**Caenorhabditis elegans mop-25.2 – MO25-like protein 2**

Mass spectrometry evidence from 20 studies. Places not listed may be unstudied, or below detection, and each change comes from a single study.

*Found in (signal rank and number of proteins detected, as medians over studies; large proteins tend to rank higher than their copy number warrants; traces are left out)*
- L4 larva [no. 1600 of 6000 (1 study)]
- embryo [no. 1100 of 1900 (1 study)]
- gravid adult [no. 1600 of 3400 (1 study)]
- young adult [no. 2100 of 5200 (2 studies, 1300 to 2800)]
- whole organism [no. 1900 of 4100 (6 studies, 470 to 2200)]
- whole body [no. 2400 of 5200 (5 studies, 1800 to 3300)]
- whole animal [no. 2400 of 5000 (3 studies, 1500 to 2500)]
- dauer larva [no. 1900 of 3100 (1 study)]

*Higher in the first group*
- 1-day-old adult Caenorhabditis elegans sek-1 mutant worms; cisplatin (300 ug/ml, 6 h) vs untreated, in sek-1 mutants: 1.3-fold (n=4)

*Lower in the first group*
- soluble fraction of lysate from non-synchronized hsp-17 deletion Caenorhabditis elegans heated at 37 °C; added Sip1 vs no added chaperone: 1.8-fold (n=4)
- whole adult C. elegans worms; daf-2(e1370) vs wild type, both at day 15 of adulthood: 3.3-fold (n=4)